== LOC100359539 (Protein LOC100359539) in Rattus norvegicus ==

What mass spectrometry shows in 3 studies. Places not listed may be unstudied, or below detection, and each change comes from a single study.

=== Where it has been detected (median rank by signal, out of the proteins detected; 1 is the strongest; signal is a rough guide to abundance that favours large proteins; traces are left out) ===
- Sertoli cells | #3100 of 4400 (1 study)

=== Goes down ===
- thapsigargin 200 nM (16 h) vs untreated, in rat INS-1E insulinoma cells: 2.6x (n=2)
- thapsigargin 200 nM (24 h) vs untreated, in rat INS-1E insulinoma cells: 2.7x (n=2)
- palmitate 0.4 mM (24 h) vs untreated, in rat INS-1E insulinoma cells: 2.2x (n=2)
- 1 day of differentiation vs undifferentiated myoblasts, in membrane-enriched fraction of rat L6 myoblast cell line differentiated into myotubes: 1.4x (n=3)
- 3 days of differentiation vs undifferentiated myoblasts, in membrane-enriched fraction of rat L6 myoblast cell line differentiated into myotubes: 1.9x (n=3)
- 7-day myotubes vs undifferentiated myoblasts, in membrane-enriched fraction of rat L6 myoblast cell line differentiated into myotubes: 2.6x (n=3)